**Bifunctional coenzyme A synthase (Coasy), Mus musculus [Q9DBL7] (entries 1 to 174 of 349)**

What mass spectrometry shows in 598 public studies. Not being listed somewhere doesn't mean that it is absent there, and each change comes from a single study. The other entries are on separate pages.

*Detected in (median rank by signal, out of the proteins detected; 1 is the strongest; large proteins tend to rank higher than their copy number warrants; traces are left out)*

• adipose tissue  rank 340 of 6500 (1 study)
• kidney tubules  rank 340 of 6100 (2 studies, 330 to 360)
• mini-oocytes  rank 420 of 6000 (1 study)
• kidney  rank 580 of 4800 (28 studies, middle half 470 to 800)
• brown adipose tissue  rank 520 of 3800 (12 studies, middle half 440 to 570)
• kidney cortex  rank 350 of 1700 (1 study)
• late 2-cell embryo  rank 710 of 5200 (2 studies, 450 to 970)
• gonadal adipose tissue  rank 810 of 6400 (1 study)
• primary hepatocytes  rank 720 of 4900 (2 studies, 580 to 860)
• liver  rank 680 of 4500 (96 studies, middle half 540 to 830)
• late 1-cell embryo  rank 750 of 5200 (2 studies, 460 to 1000)
• pancreas  rank 910 of 7000 (3 studies, 890 to 1200)
• lens fiber cells  rank 530 of 2300 (1 study)
• subcutaneous white adipose tissue  rank 940 of 6100 (3 studies, 540 to 1600)
• hippocampal neurons  rank 1100 of 7300 (2 studies, 870 to 1300)
• Hoxb8-derived neutrophils  rank 820 of 3900 (1 study)
• MII oocytes  rank 1000 of 5200 (3 studies, 460 to 1100)
• full-grown oocytes  rank 860 of 3200 (2 studies, 420 to 1300)
• nucleus accumbens  rank 1200 of 5400 (1 study)
• epididymal white adipose tissue  rank 1200 of 5500 (4 studies, 990 to 1400)
• nucleus pulposus  rank 1100 of 4300 (1 study)
• lacrimal gland  rank 640 of 1500 (1 study)
• hepatocytes  rank 1100 of 3900 (5 studies, 340 to 2400)
• germinal vesicle oocytes  rank 1100 of 3800 (2 studies, 1000 to 1100)
• pancreatic islets  rank 1400 of 5900 (5 studies, 720 to 1800)
• Hoxb8 progenitor cells  rank 1200 of 4800 (1 study)
• oocytes and preimplantation embryos  rank 950 of 2600 (1 study)
• astrocytes  rank 1500 of 6800 (2 studies, 420 to 2700)
• glomeruli  rank 1900 of 9700 (1 study)
• distal colon  rank 1500 of 6000 (1 study)
• morula  rank 1100 of 3500 (2 studies)
• proximal colon  rank 1500 of 5900 (1 study)
• reticulocytes  rank 850 of 2000 (1 study)
• sperm  rank 1200 of 4200 (3 studies, 1000 to 1400)
• subcutaneous adipose tissue  rank 1500 of 6200 (2 studies, 1000 to 2000)
• stomach  rank 1700 of 7700 (3 studies, 1600 to 2400)
• cortex  rank 1300 of 4600 (2 studies, 850 to 1800)
• visceral adipose tissue  rank 1600 of 6300 (2 studies, 1100 to 2000)
• kidney (Mus musculus with Mouse kidney parvovirus)  rank 890 of 2100 (1 study)
• cortical thymic epithelial cells  rank 1100 of 2900 (1 study)
• primary myoblasts  rank 1600 of 6000 (1 study)
• sciatic nerve  rank 1500 of 5500 (6 studies, 1400 to 2300)
• LM3 cells  rank 1600 of 5800 (1 study)
• 4-cell embryo  rank 940 of 2000 (3 studies, 890 to 960)
• IMG microglial cells  rank 1800 of 7700 (2 studies, 1800 to 1900)
• immortalized macrophages  rank 1200 of 3400 (2 studies, 740 to 1700)
• circle of Willis  rank 1300 of 4000 (1 study)
• midbrain  rank 1500 of 5100 (1 study)
• hypothalamus  rank 1700 of 6000 (7 studies, 1100 to 2200)
• cultured microglia  rank 1800 of 7000 (1 study)
• glomerulus  rank 1600 of 5100 (4 studies, 1200 to 3700)
• ileum  rank 1700 of 6100 (1 study)
• 8-cell embryo  rank 960 of 1900 (4 studies, 690 to 980)
• kidney glomerulus  rank 2100 of 8800 (1 study)
• 2-cell embryo  rank 950 of 1800 (2 studies, 940 to 960)
• small intestine  rank 1700 of 6000 (2 studies, 1400 to 2100)
• bEnd.3 cells  rank 1600 of 5300 (2 studies, 1500 to 1700)
• C2C12 cells  rank 1800 of 6100 (2 studies, 1600 to 1900)
• Neuro-2a cells  rank 1900 of 6900 (3 studies, 1200 to 2600)
• oocytes  rank 1300 of 3600 (5 studies, 730 to 1600)
• reprogrammed hepatocytes  rank 1400 of 3800 (1 study)
• alveolar type 2 cells  rank 1400 of 3700 (1 study)
• jejunum  rank 1900 of 6700 (2 studies, 1800 to 2000)
• 1-cell embryo  rank 1000 of 2000 (2 studies, 990 to 1100)
• peritoneal macrophages  rank 1900 of 6800 (1 study)
• thalamus  rank 2200 of 8800 (1 study)
• neuroblastoma tumor  rank 2100 of 8200 (2 studies, 1800 to 2500)
• BV-2 cells  rank 1800 of 6000 (5 studies, 1200 to 3500)
• intestinal organoids  rank 1700 of 5300 (2 studies, 1600 to 1900)
• metaphase II oocytes  rank 970 of 1600 (1 study)
• embryo head  rank 2100 of 7400 (1 study)
• cerebellum  rank 1800 of 5700 (8 studies, middle half 1700 to 2500)
• corpus callosum  rank 1800 of 5100 (2 studies, 1500 to 2000)
• prefrontal cortex  rank 1900 of 6200 (3 studies, 1900 to 2500)
• inhibitory forebrain neurons  rank 1500 of 3800 (1 study)
• paw skin  rank 2100 of 6900 (2 studies, 1600 to 2500)
• peripheral nerve  rank 1300 of 2900 (1 study)
• immortalized bone marrow-derived macrophages  rank 1800 of 5100 (3 studies, 1700 to 2200)
• cortical cultures (Mus musculus with Human alphaherpesvirus 1)  rank 1600 of 4100 (1 study)
• microglia  rank 2000 of 6100 (8 studies, middle half 1800 to 2200)
• submandibular gland  rank 1600 of 3900 (1 study)
• intestinal epithelial cells  rank 2200 of 7300 (1 study)
• testis  rank 1900 of 5500 (8 studies, middle half 1600 to 2200)
• round spermatids  rank 2000 of 6100 (2 studies, 1500 to 2500)
• LLC cells  rank 1900 of 5500 (1 study)
• mixed forebrain culture  rank 1500 of 3300 (1 study)
• liver endothelial cells  rank 1600 of 4100 (1 study)
• preosteoclasts  rank 1900 of 5600 (1 study)
• cardiomyocytes  rank 1900 of 5800 (2 studies, 1600 to 2300)
• thymus  rank 2300 of 7800 (3 studies, 2200 to 2400)
• forebrain  rank 2300 of 7600 (1 study)
• dentate gyrus  rank 1800 of 4700 (1 study)
• cortical cultures  rank 1700 of 4200 (1 study)
• gastric epithelial cells  rank 1700 of 4400 (1 study)
• hippocampus  rank 1800 of 4500 (31 studies, middle half 1600 to 2200)
• gonadal white adipocytes  rank 2300 of 7600 (1 study)
• mammary tumor cells  rank 1400 of 2800 (2 studies, 1200 to 1600)
• RAW264.7 cells  rank 2000 of 5300 (3 studies, 1800 to 2400)
• brain  rank 2000 of 5500 (36 studies, middle half 1800 to 2300)
• large intestine  rank 2300 of 7300 (1 study)
• diaphragm  rank 2100 of 6100 (1 study)
• lung fibroblasts  rank 2300 of 7100 (1 study)
• embryo  rank 2000 of 5400 (2 studies, 720 to 3300)
• intestine  rank 2400 of 7600 (3 studies, 2400 to 3900)
• primary neurons  rank 2600 of 9200 (1 study)
• ovary  rank 2300 of 6900 (2 studies, 2200 to 2400)
• pancreatic epithelial cells  rank 2000 of 5400 (1 study)
• prostate  rank 1600 of 3100 (2 studies, 1400 to 1700)
• muscle stem cells  rank 2100 of 5900 (2 studies, 2000 to 2200)
• retina  rank 1900 of 4800 (7 studies, 1500 to 3300)
• Hepa 1-6 cells  rank 2200 of 6100 (2 studies, 1500 to 2900)
• muscle  rank 1700 of 3500 (2 studies, 1300 to 2000)
• blastocyst  rank 1900 of 4400 (3 studies)
• embryonic cerebral cortex  rank 2300 of 6200 (2 studies, 1600 to 2900)
• cytotoxic T cells  rank 2300 of 6600 (5 studies, 2100 to 2800)
• splenic red pulp macrophages  rank 2300 of 6400 (1 study)
• B16 cells  rank 2200 of 5600 (1 study)
• colon epithelial cells  rank 2000 of 4700 (5 studies, 1600 to 3600)
• neural retina  rank 2300 of 6200 (2 studies, 1600 to 3000)
• EpH4 cells  rank 1200 of 1800 (1 study)
• hippocampal slice culture  rank 1200 of 1800 (1 study)
• bone marrow-derived macrophages  rank 2300 of 6200 (7 studies, 2100 to 4500)
• small intestine epithelium  rank 1900 of 4200 (2 studies, 1800 to 2100)
• neocortex  rank 2100 of 5100 (1 study)
• pericytes  rank 2100 of 5000 (1 study)
• spinal cord  rank 1700 of 3400 (4 studies, 1500 to 2000)
• Th2 cells  rank 2500 of 7200 (2 studies, 2400 to 2600)
• mIMCD3 cells  rank 2200 of 5400 (1 study)
• hematopoietic progenitor cells  rank 2400 of 6600 (1 study)
• gastruloids  rank 2100 of 5000 (1 study)
• activated B cells  rank 2700 of 7800 (2 studies, 2600 to 2800)
• AML cells  rank 2300 of 5600 (1 study)
• sublingual gland  rank 1900 of 3900 (1 study)
• left ventricle  rank 2100 of 4900 (4 studies, 1600 to 2700)
• spermatocytes  rank 2500 of 7000 (1 study)
• cerebral cortex  rank 2300 of 5600 (12 studies, middle half 1700 to 3100)
• lung neutrophils  rank 2000 of 4200 (1 study)
• CD8+ T cells  rank 2500 of 6800 (10 studies, middle half 2200 to 2900)
• cancer-associated fibroblasts  rank 2300 of 5500 (1 study)
• bone marrow  rank 2700 of 7600 (2 studies, 2400 to 3000)
• Y1 cells  rank 1800 of 3400 (1 study)
• lens  rank 1700 of 3000 (2 studies, 1400 to 2000)
• spleen  rank 2600 of 7000 (10 studies, middle half 2300 to 2900)
• colon  rank 2200 of 4800 (7 studies, 1800 to 2900)
• brainstem  rank 2200 of 5000 (2 studies, 2000 to 2300)
• B cells  rank 2600 of 6800 (2 studies, 2500 to 2700)
• dorsal root ganglion  rank 2800 of 7900 (3 studies, 2700 to 3000)
• colon epithelium (Mus musculus with Citrobacter rodentium)  rank 2500 of 6300 (1 study)
• cultured hippocampal neurons  rank 2100 of 4400 (1 study)
• AML12 cells  rank 2000 of 4100 (3 studies, 1200 to 2000)
• T cells  rank 2800 of 7400 (1 study)
• Paneth cells (Mus musculus with Salmonella enterica)  rank 2200 of 4600 (1 study)
• podocytes  rank 2400 of 5500 (2 studies, 2300 to 2500)
• Paneth cells  rank 2200 of 4600 (1 study)
• spinal cord macrophages  rank 3000 of 8400 (1 study)
• spinal cord stem cell cultures  rank 2900 of 7700 (1 study)
• aorta  rank 2200 of 4400 (3 studies, 2000 to 2900)
• striatum  rank 2500 of 5700 (7 studies, 1600 to 4200)
• saliva  rank 1700 of 2700 (1 study)
• spermatogonia  rank 2600 of 5900 (2 studies, 2300 to 2800)
• iKras PDAC cells  rank 2400 of 5100 (1 study)
• pancreatic cancer cells  rank 2800 of 7100 (1 study)
• soleus muscle  rank 2300 of 4900 (4 studies, 1800 to 3000)
• right atrium  rank 2500 of 5500 (2 studies, 1800 to 3200)
• cecum  rank 2200 of 4200 (1 study)
• Hoxb8-derived macrophages  rank 2400 of 5100 (2 studies, 2200 to 2700)
• retinal progenitor cells  rank 2400 of 4700 (1 study)
• right ventricle  rank 2400 of 4900 (3 studies, 2000 to 2900)
• heart  rank 2300 of 4600 (15 studies, middle half 1800 to 2500)
• ML-1 cells  rank 2900 of 7000 (1 study)
• BMA3.1A7 cells  rank 2600 of 5500 (1 study)
• lung  rank 2800 of 6300 (15 studies, middle half 2200 to 3100)
• bone marrow neutrophils  rank 2200 of 4100 (2 studies, 1900 to 2600)
• NIH-3T3 cells  rank 2400 of 4600 (6 studies, 1400 to 3300)